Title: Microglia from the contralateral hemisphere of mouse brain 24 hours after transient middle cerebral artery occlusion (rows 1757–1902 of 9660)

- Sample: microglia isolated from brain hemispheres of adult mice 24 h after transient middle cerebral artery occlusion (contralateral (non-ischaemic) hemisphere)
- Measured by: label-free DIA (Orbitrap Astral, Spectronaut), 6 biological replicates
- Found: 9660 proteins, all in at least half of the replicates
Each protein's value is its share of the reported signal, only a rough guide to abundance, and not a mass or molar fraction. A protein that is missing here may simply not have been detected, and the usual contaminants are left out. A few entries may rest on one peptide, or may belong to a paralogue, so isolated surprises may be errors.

{"rank": 1757, "symbol": "Rala", "protein name": "Ras-related protein Ral-A", "amount (ppm)": 73}
{"rank": 1758, "symbol": "Txndc12", "protein name": "Thioredoxin domain-containing protein 12", "amount (ppm)": 73}
{"rank": 1759, "symbol": "Xrn2", "protein name": "5'-3' exoribonuclease 2", "amount (ppm)": 73}
{"rank": 1760, "symbol": "Ube2m", "protein name": "NEDD8-conjugating enzyme Ubc12", "amount (ppm)": 73}
{"rank": 1761, "symbol": "Cadps", "protein name": "Calcium-dependent secretion activator 1", "amount (ppm)": 73}
{"rank": 1762, "symbol": "Zhx2", "protein name": "Zinc fingers and homeoboxes protein 2", "amount (ppm)": 73}
{"rank": 1763, "symbol": "Peak1", "protein name": "Inactive tyrosine-protein kinase PEAK1", "amount (ppm)": 73}
{"rank": 1764, "symbol": "Col4a1", "protein name": "Collagen alpha-1(IV) chain", "amount (ppm)": 73}
{"rank": 1765, "symbol": "Eif4a2", "protein name": "Eukaryotic initiation factor 4A-II", "amount (ppm)": 73}
{"rank": 1766, "symbol": "Gtf2f2", "protein name": "General transcription factor IIF subunit 2", "amount (ppm)": 73}
{"rank": 1767, "symbol": "Prkcd", "protein name": "Protein kinase C delta type", "amount (ppm)": 73}
{"rank": 1768, "symbol": "Ppp5c", "protein name": "Serine/threonine-protein phosphatase 5", "amount (ppm)": 73}
{"rank": 1769, "symbol": "Rps23", "protein name": "Small ribosomal subunit protein uS12", "amount (ppm)": 73}
{"rank": 1770, "symbol": "Nab2", "protein name": "NGFI-A-binding protein 2", "amount (ppm)": 73}
{"rank": 1771, "symbol": "Ppp1r2", "protein name": "Protein phosphatase inhibitor 2", "amount (ppm)": 73}
{"rank": 1772, "symbol": "Adk", "protein name": "Adenosine kinase", "amount (ppm)": 73}
{"rank": 1773, "symbol": "Psmd1", "protein name": "26S proteasome non-ATPase regulatory subunit 1", "amount (ppm)": 73}
{"rank": 1774, "symbol": "Nars1", "protein name": "Asparagine--tRNA ligase, cytoplasmic", "amount (ppm)": 73}
{"rank": 1775, "symbol": "Enpp5", "protein name": "Ectonucleotide pyrophosphatase/phosphodiesterase family member 5", "amount (ppm)": 73}
{"rank": 1776, "symbol": "Arl3", "protein name": "ADP-ribosylation factor-like protein 3", "amount (ppm)": 73}
{"rank": 1777, "symbol": "P33monox", "protein name": "Putative monooxygenase p33MONOX", "amount (ppm)": 73}
{"rank": 1778, "symbol": "Epn3", "protein name": "Epsin-3", "amount (ppm)": 73}
{"rank": 1779, "symbol": "Ube2v2", "protein name": "Ubiquitin-conjugating enzyme E2 variant 2", "amount (ppm)": 73}
{"rank": 1780, "symbol": "Ndufaf5", "protein name": "Arginine-hydroxylase NDUFAF5, mitochondrial", "amount (ppm)": 73}
{"rank": 1781, "symbol": "Gsdmd", "protein name": "Gasdermin-D", "amount (ppm)": 73}
{"rank": 1782, "symbol": "Mcts1", "protein name": "Malignant T-cell-amplified sequence 1", "amount (ppm)": 72}
{"rank": 1783, "symbol": "Coa3", "protein name": "Cytochrome c oxidase assembly factor 3 homolog, mitochondrial", "amount (ppm)": 72}
{"rank": 1784, "symbol": "Sfxn5", "protein name": "Sideroflexin-5", "amount (ppm)": 72}
{"rank": 1785, "symbol": "Naaa", "protein name": "N-acylethanolamine-hydrolyzing acid amidase", "amount (ppm)": 72}
{"rank": 1786, "symbol": "Txlng", "protein name": "Gamma-taxilin", "amount (ppm)": 72}
{"rank": 1787, "symbol": "Gclc", "protein name": "Glutamate--cysteine ligase catalytic subunit", "amount (ppm)": 72}
{"rank": 1788, "symbol": "Becn1", "protein name": "Beclin-1", "amount (ppm)": 72}
{"rank": 1789, "symbol": "Psmd5", "protein name": "26S proteasome non-ATPase regulatory subunit 5", "amount (ppm)": 72}
{"rank": 1790, "symbol": "Rps29", "protein name": "Small ribosomal subunit protein uS14", "amount (ppm)": 72}
{"rank": 1791, "symbol": "Sec16a", "protein name": "Protein transport protein Sec16A", "amount (ppm)": 72}
{"rank": 1792, "symbol": "Tmem43", "protein name": "Transmembrane protein 43", "amount (ppm)": 72}
{"rank": 1793, "symbol": "Dnajc3", "protein name": "DnaJ homolog subfamily C member 3", "amount (ppm)": 72}
{"rank": 1794, "symbol": "Flnc", "protein name": "Filamin-C", "amount (ppm)": 72}
{"rank": 1795, "symbol": "Paxbp1", "protein name": "PAX3- and PAX7-binding protein 1", "amount (ppm)": 72}
{"rank": 1796, "symbol": "Mien1", "protein name": "Migration and invasion enhancer 1", "amount (ppm)": 72}
{"rank": 1797, "symbol": "Klc1", "protein name": "Kinesin light chain 1", "amount (ppm)": 72}
{"rank": 1798, "symbol": "Lxn", "protein name": "Latexin", "amount (ppm)": 72}
{"rank": 1799, "symbol": "Ncf2", "protein name": "Neutrophil cytosol factor 2", "amount (ppm)": 72}
{"rank": 1800, "symbol": "Trmt2a", "protein name": "tRNA (uracil-5-)-methyltransferase homolog A", "amount (ppm)": 71}
{"rank": 1801, "symbol": "Polr2h", "protein name": "DNA-directed RNA polymerases I, II, and III subunit RPABC3", "amount (ppm)": 71}
{"rank": 1802, "symbol": "Slc6a11", "protein name": "Sodium- and chloride-dependent GABA transporter 3", "amount (ppm)": 71}
{"rank": 1803, "symbol": "Cds2", "protein name": "Phosphatidate cytidylyltransferase 2", "amount (ppm)": 71}
{"rank": 1804, "symbol": "Cops3", "protein name": "COP9 signalosome complex subunit 3", "amount (ppm)": 71}
{"rank": 1805, "symbol": "Nup62", "protein name": "Nuclear pore glycoprotein p62", "amount (ppm)": 71}
{"rank": 1806, "symbol": "Ergic1", "protein name": "Endoplasmic reticulum-Golgi intermediate compartment protein 1", "amount (ppm)": 71}
{"rank": 1807, "symbol": "Nras", "protein name": "GTPase NRas", "amount (ppm)": 71}
{"rank": 1808, "symbol": "Tcf25", "protein name": "Ribosome quality control complex subunit TCF25", "amount (ppm)": 71}
{"rank": 1809, "symbol": "Hnmt", "protein name": "Histamine N-methyltransferase", "amount (ppm)": 71}
{"rank": 1810, "symbol": "Fmnl3", "protein name": "Formin-like protein 3", "amount (ppm)": 71}
{"rank": 1811, "symbol": "Ston2", "protein name": "Stonin-2", "amount (ppm)": 71}
{"rank": 1812, "symbol": "Nit1", "protein name": "Deaminated glutathione amidase", "amount (ppm)": 71}
{"rank": 1813, "symbol": "Esyt1", "protein name": "Extended synaptotagmin-1", "amount (ppm)": 71}
{"rank": 1814, "symbol": "Mvp", "protein name": "Major vault protein", "amount (ppm)": 71}
{"rank": 1815, "symbol": "Nploc4", "protein name": "Nuclear protein localization protein 4 homolog", "amount (ppm)": 71}
{"rank": 1816, "symbol": "Mfge8", "protein name": "Lactadherin", "amount (ppm)": 71}
{"rank": 1817, "symbol": "Hdhd2", "protein name": "Haloacid dehalogenase-like hydrolase domain-containing protein 2", "amount (ppm)": 71}
{"rank": 1818, "symbol": "Cfdp1", "protein name": "Craniofacial development protein 1", "amount (ppm)": 71}
{"rank": 1819, "symbol": "Cops7a", "protein name": "COP9 signalosome complex subunit 7a", "amount (ppm)": 70}
{"rank": 1820, "symbol": "Rdh5", "protein name": "Retinol dehydrogenase 5", "amount (ppm)": 70}
{"rank": 1821, "symbol": "Nae1", "protein name": "NEDD8-activating enzyme E1 regulatory subunit", "amount (ppm)": 70}
{"rank": 1822, "symbol": "Creld2", "protein name": "Protein disulfide isomerase Creld2", "amount (ppm)": 70}
{"rank": 1823, "symbol": "Kcnj8", "protein name": "ATP-sensitive inward rectifier potassium channel 8", "amount (ppm)": 70}
{"rank": 1824, "symbol": "Mtx2", "protein name": "Metaxin-2", "amount (ppm)": 70}
{"rank": 1825, "symbol": "Gck", "protein name": "Hexokinase-4", "amount (ppm)": 70}
{"rank": 1826, "symbol": "Cyth4", "protein name": "Cytohesin-4", "amount (ppm)": 70}
{"rank": 1827, "symbol": "Clptm1", "protein name": "Putative lipid scramblase CLPTM1", "amount (ppm)": 70}
{"rank": 1828, "symbol": "Sorbs2", "protein name": "Sorbin and SH3 domain-containing protein 2", "amount (ppm)": 70}
{"rank": 1829, "symbol": "Nampt", "protein name": "Nicotinamide phosphoribosyltransferase", "amount (ppm)": 70}
{"rank": 1830, "symbol": "Ccdc12", "protein name": "Coiled-coil domain-containing protein 12", "amount (ppm)": 70}
{"rank": 1831, "symbol": "Eml3", "protein name": "Echinoderm microtubule-associated protein-like 3", "amount (ppm)": 70}
{"rank": 1832, "symbol": "Dennd4c", "protein name": "DENN domain-containing protein 4C", "amount (ppm)": 70}
{"rank": 1833, "symbol": "Ppp4r3a", "protein name": "Serine/threonine-protein phosphatase 4 regulatory subunit 3A", "amount (ppm)": 70}
{"rank": 1834, "symbol": "Cr1l", "protein name": "Complement component receptor 1-like protein", "amount (ppm)": 70}
{"rank": 1835, "symbol": "Hacd2", "protein name": "Very-long-chain (3R)-3-hydroxyacyl-CoA dehydratase 2", "amount (ppm)": 70}
{"rank": 1836, "symbol": "Fhl1", "protein name": "Four and a half LIM domains protein 1", "amount (ppm)": 70}
{"rank": 1837, "symbol": "Pck2", "protein name": "Phosphoenolpyruvate carboxykinase [GTP], mitochondrial", "amount (ppm)": 70}
{"rank": 1838, "symbol": "Q9CWU4", "protein name": "UPF0690 protein C1orf52 homolog", "amount (ppm)": 69}
{"rank": 1839, "symbol": "Bacc1", "protein name": "BPTF-associated chromatin complex component 1", "amount (ppm)": 69}
{"rank": 1840, "symbol": "Ccdc90b", "protein name": "Coiled-coil domain-containing protein 90B, mitochondrial", "amount (ppm)": 69}
{"rank": 1841, "symbol": "Asns", "protein name": "Asparagine synthetase [glutamine-hydrolyzing]", "amount (ppm)": 69}
{"rank": 1842, "symbol": "Rap1gds1", "protein name": "Rap1 GTPase-GDP dissociation stimulator 1", "amount (ppm)": 69}
{"rank": 1843, "symbol": "Eif5", "protein name": "Eukaryotic translation initiation factor 5", "amount (ppm)": 69}
{"rank": 1844, "symbol": "Plxnb1", "protein name": "Plexin-B1", "amount (ppm)": 69}
{"rank": 1845, "symbol": "Sardh", "protein name": "Sarcosine dehydrogenase, mitochondrial", "amount (ppm)": 69}
{"rank": 1846, "symbol": "Isca2", "protein name": "Iron-sulfur cluster assembly 2 homolog, mitochondrial", "amount (ppm)": 69}
{"rank": 1847, "symbol": "Siglec1", "protein name": "Sialoadhesin", "amount (ppm)": 69}
{"rank": 1848, "symbol": "Asl", "protein name": "Argininosuccinate lyase", "amount (ppm)": 69}
{"rank": 1849, "symbol": "Znf319", "protein name": "Zinc finger protein 319", "amount (ppm)": 69}
{"rank": 1850, "symbol": "Pygm", "protein name": "Glycogen phosphorylase, muscle form", "amount (ppm)": 69}
{"rank": 1851, "symbol": "Camkv", "protein name": "CaM kinase-like vesicle-associated protein", "amount (ppm)": 69}
{"rank": 1852, "symbol": "Niban1", "protein name": "Protein Niban 1", "amount (ppm)": 69}
{"rank": 1853, "symbol": "Chmp3", "protein name": "Charged multivesicular body protein 3", "amount (ppm)": 69}
{"rank": 1854, "symbol": "Bmp2k", "protein name": "BMP-2-inducible protein kinase", "amount (ppm)": 69}
{"rank": 1855, "symbol": "Thoc3", "protein name": "THO complex subunit 3", "amount (ppm)": 69}
{"rank": 1856, "symbol": "Drg2", "protein name": "Developmentally-regulated GTP-binding protein 2", "amount (ppm)": 69}
{"rank": 1857, "symbol": "Syp", "protein name": "Synaptophysin", "amount (ppm)": 69}
{"rank": 1858, "symbol": "Swap70", "protein name": "Switch-associated protein 70", "amount (ppm)": 69}
{"rank": 1859, "symbol": "Ace2", "protein name": "Angiotensin-converting enzyme 2", "amount (ppm)": 68}
{"rank": 1860, "symbol": "Nipsnap1", "protein name": "Protein NipSnap homolog 1", "amount (ppm)": 68}
{"rank": 1861, "symbol": "Lama5", "protein name": "Laminin subunit alpha-5", "amount (ppm)": 68}
{"rank": 1862, "symbol": "Nans", "protein name": "N-acetylneuraminate-9-phosphate synthase", "amount (ppm)": 68}
{"rank": 1863, "symbol": "Rab3il1", "protein name": "Guanine nucleotide exchange factor for Rab-3A", "amount (ppm)": 68}
{"rank": 1864, "symbol": "Rpl18", "protein name": "Large ribosomal subunit protein eL18", "amount (ppm)": 68}
{"rank": 1865, "symbol": "Pcna", "protein name": "Proliferating cell nuclear antigen", "amount (ppm)": 68}
{"rank": 1866, "symbol": "Engase", "protein name": "Cytosolic endo-beta-N-acetylglucosaminidase", "amount (ppm)": 68}
{"rank": 1867, "symbol": "Egfl6", "protein name": "Epidermal growth factor-like protein 6", "amount (ppm)": 68}
{"rank": 1868, "symbol": "Ids", "protein name": "Iduronate 2-sulfatase", "amount (ppm)": 68}
{"rank": 1869, "symbol": "Cttn", "protein name": "Src substrate cortactin", "amount (ppm)": 68}
{"rank": 1870, "symbol": "Eml2", "protein name": "Echinoderm microtubule-associated protein-like 2", "amount (ppm)": 68}
{"rank": 1871, "symbol": "Rpl13a", "protein name": "Large ribosomal subunit protein uL13", "amount (ppm)": 68}
{"rank": 1872, "symbol": "Rab3a", "protein name": "Ras-related protein Rab-3A", "amount (ppm)": 68}
{"rank": 1873, "symbol": "Abca9", "protein name": "ATP-binding cassette sub-family A member 9", "amount (ppm)": 68}
{"rank": 1874, "symbol": "Cd164", "protein name": "Sialomucin core protein 24", "amount (ppm)": 68}
{"rank": 1875, "symbol": "Wbp11", "protein name": "WW domain-binding protein 11", "amount (ppm)": 68}
{"rank": 1876, "symbol": "Gtf2a2", "protein name": "Transcription initiation factor IIA subunit 2", "amount (ppm)": 68}
{"rank": 1877, "symbol": "Acp6", "protein name": "Lysophosphatidic acid phosphatase type 6", "amount (ppm)": 68}
{"rank": 1878, "symbol": "Crk", "protein name": "Adapter molecule crk", "amount (ppm)": 68}
{"rank": 1879, "symbol": "Gosr2", "protein name": "Golgi SNAP receptor complex member 2", "amount (ppm)": 68}
{"rank": 1880, "symbol": "Chmp1a", "protein name": "Charged multivesicular body protein 1a", "amount (ppm)": 68}
{"rank": 1881, "symbol": "Sh3bp1", "protein name": "SH3 domain-binding protein 1", "amount (ppm)": 68}
{"rank": 1882, "symbol": "Cops2", "protein name": "COP9 signalosome complex subunit 2", "amount (ppm)": 67}
{"rank": 1883, "symbol": "Stom", "protein name": "Stomatin", "amount (ppm)": 67}
{"rank": 1884, "symbol": "Scpep1", "protein name": "Retinoid-inducible serine carboxypeptidase", "amount (ppm)": 67}
{"rank": 1885, "symbol": "Atp2b1", "protein name": "Plasma membrane calcium-transporting ATPase 1", "amount (ppm)": 67}
{"rank": 1886, "symbol": "Adprh", "protein name": "ADP-ribosylhydrolase ARH1", "amount (ppm)": 67}
{"rank": 1887, "symbol": "Svil", "protein name": "Supervillin", "amount (ppm)": 67}
{"rank": 1888, "symbol": "Kars1", "protein name": "Lysine--tRNA ligase", "amount (ppm)": 67}
{"rank": 1889, "symbol": "Atp6ap1", "protein name": "V-type proton ATPase subunit S1", "amount (ppm)": 67}
{"rank": 1890, "symbol": "Rragd", "protein name": "Ras-related GTP-binding protein D", "amount (ppm)": 67}
{"rank": 1891, "symbol": "Smarcal1", "protein name": "SWI/SNF-related matrix-associated actin-dependent regulator of chromatin subfamily A-like protein 1", "amount (ppm)": 67}
{"rank": 1892, "symbol": "Clcn7", "protein name": "H(+)/Cl(-) exchange transporter 7", "amount (ppm)": 67}
{"rank": 1893, "symbol": "Dhrs7", "protein name": "Dehydrogenase/reductase SDR family member 7", "amount (ppm)": 67}
{"rank": 1894, "symbol": "Pik3r1", "protein name": "Phosphatidylinositol 3-kinase regulatory subunit alpha", "amount (ppm)": 67}
{"rank": 1895, "symbol": "Gspt2", "protein name": "Eukaryotic peptide chain release factor GTP-binding subunit ERF3B", "amount (ppm)": 67}
{"rank": 1896, "symbol": "Tle1", "protein name": "Transducin-like enhancer protein 1", "amount (ppm)": 67}
{"rank": 1897, "symbol": "Tst", "protein name": "Thiosulfate sulfurtransferase", "amount (ppm)": 67}
{"rank": 1898, "symbol": "Pafah1b2", "protein name": "Platelet-activating factor acetylhydrolase IB subunit alpha2", "amount (ppm)": 67}
{"rank": 1899, "symbol": "Pdap1", "protein name": "28 kDa heat- and acid-stable phosphoprotein", "amount (ppm)": 67}
{"rank": 1900, "symbol": "Gatad2b", "protein name": "Transcriptional repressor p66-beta", "amount (ppm)": 67}
{"rank": 1901, "symbol": "Grpel1", "protein name": "GrpE protein homolog 1, mitochondrial", "amount (ppm)": 67}
{"rank": 1902, "symbol": "Htra2", "protein name": "Serine protease HTRA2, mitochondrial", "amount (ppm)": 67}